# PI 18:1_22:3

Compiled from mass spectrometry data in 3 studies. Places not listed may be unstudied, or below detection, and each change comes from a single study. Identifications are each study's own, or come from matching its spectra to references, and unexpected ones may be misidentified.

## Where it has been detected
- HEK293 cells (Homo sapiens) — 1 study
- A549 cells (Homo sapiens) — 1 study
- A549 cells (Homo sapiens with Rickettsia parkeri) — 1 study
- feces (Homo sapiens) — 1 study